Title: Glycine cleavage system H protein, mitochondrial (Gcsh) in Rattus norvegicus

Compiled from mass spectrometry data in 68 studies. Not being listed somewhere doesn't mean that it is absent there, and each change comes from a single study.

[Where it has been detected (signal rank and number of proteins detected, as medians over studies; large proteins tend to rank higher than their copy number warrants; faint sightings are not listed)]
- primary hepatocytes | rank 170 of 2200 (1 study)
- kidney | rank 380 of 4000 (6 studies, 250 to 1900)
- liver | rank 490 of 2800 (11 studies, middle half 270 to 800)
- kidney tubules | rank 910 of 5900 (1 study)
- glomerulus | rank 1100 of 6200 (1 study)
- atrial cardiomyocytes | rank 930 of 4400 (1 study)
- muscle | rank 540 of 1400 (1 study)
- spinal cord | rank 1000 of 4900 (3 studies, 330 to 1300)
- spinal dorsal horn | rank 640 of 1700 (1 study)
- plantaris muscle | rank 530 of 1100 (1 study)
- bone marrow mesenchymal stromal cells | rank 1400 of 7300 (1 study)
- heart | rank 1200 of 4000 (11 studies, middle half 600 to 1300)
- visual cortex | rank 830 of 1900 (1 study)
- right ventricle | rank 1100 of 3200 (2 studies, 620 to 1600)
- nucleus accumbens | rank 1600 of 5900 (2 studies, 750 to 2400)
- cerebral cortex | rank 1300 of 3900 (1 study)
- heart left ventricle | rank 1100 of 3100 (4 studies, 380 to 2200)
- skeletal muscle | rank 870 of 1700 (1 study)
- left ventricle | rank 1600 of 5400 (1 study)
- brain | rank 1100 of 2800 (6 studies, 810 to 1300)
- ependymal cells | rank 780 of 1100 (1 study)
- hippocampus | rank 1600 of 4800 (7 studies, 850 to 3700)
- medial prefrontal cortex | rank 1600 of 4500 (1 study)
- cortical neurons | rank 1700 of 4700 (1 study)
- neocortex | rank 1400 of 3300 (1 study)
- testis | rank 1400 of 2900 (2 studies, 1200 to 1700)
- INS-1 832/13 cells | rank 1600 of 3200 (1 study)
- spleen | rank 1500 of 2600 (1 study)
- right atrium | rank 2200 of 5700 (1 study)
- neurointermediate lobe of pituitary | rank 2600 of 7400 (2 studies, 1900 to 3200)
- oligodendrocyte precursor cells | rank 1800 of 3400 (1 study)
- left atrium | rank 2300 of 5600 (1 study)
- lateral septum | rank 2000 of 3800 (1 study)
- frontal cortex | rank 2600 of 5800 (2 studies, 1200 to 4000)
- INS-1 cells | rank 2500 of 5000 (1 study)
- PC12 cells | rank 2100 of 3700 (2 studies, 2000 to 2300)
- cardiomyocytes | rank 2500 of 4700 (2 studies, 1500 to 3500)
- medial amygdala | rank 2800 of 4500 (1 study)
- NR8383 cells | rank 3300 of 6000 (1 study)
- trigeminal ganglion | rank 3000 of 4800 (1 study)
- INS-1E cells | rank 6000 of 10000 (1 study)

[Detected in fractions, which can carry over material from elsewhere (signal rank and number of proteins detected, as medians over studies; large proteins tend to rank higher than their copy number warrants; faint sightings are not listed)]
- outer renal cortex, depleted of abundant proteins | rank 140 of 1500 (1 study)
- juxtamedullary renal cortex, depleted of abundant proteins | rank 160 of 1500 (1 study)

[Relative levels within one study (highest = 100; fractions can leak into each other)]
- left ventricle 100, right ventricle 83, right atrium 49, left atrium 46
- liver 100, kidney 74, heart 27, brain 11, down to testis 3
- kidney 100, testis 6
- fractions of INS-1E cells: membranes 100, whole 38, nucleus 15, cytoplasm 5

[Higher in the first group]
- angiotumoroid (tumor cells plus microvascular fragments) vs microvascular fragment spheroid [angiotumoroids of primary rat breast tumor cells co-cultured with adipose-derived microvascular fragments in low-attachment culture vs spheroids of rat adipose-derived microvascular fragments grown in low-attachment culture]: 2.5-fold (n=4)
- Torin1 vs untreated, wild type [rat RCS chondrosarcoma cells]: 1.5-fold (n=4)
- Torin1 vs untreated, Fam134a knockout [rat RCS chondrosarcoma cells]: 1.5-fold (n=4)

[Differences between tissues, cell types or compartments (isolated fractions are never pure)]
- brain vs liver [Rattus norvegicus]: 3.4-fold lower (n=3)
- kidney vs lung [Rattus norvegicus]: 13-fold higher (n=8, technical repeats)
- left atrium vs left ventricle [heart tissue of rats]: 2.2-fold lower (n=3)
- liver vs brain [Rattus norvegicus]: 8.2-fold higher (n=8, technical repeats)
- skeletal muscle vs liver, both fresh frozen [Rattus norvegicus]: 4-fold lower (n=4)
- right atrium vs right ventricle [heart tissue of rats]: 1.7-fold lower (n=3)
- skeletal muscle vs heart [Rattus norvegicus]: 2.1-fold lower (n=8, technical repeats)
- testis vs liver, both fresh frozen [Rattus norvegicus]: 12-fold lower (n=4)
- testis vs kidney [Rattus norvegicus]: 17-fold lower (n=4)
- testis vs liver [Rattus norvegicus]: 8.1-fold lower (n=3)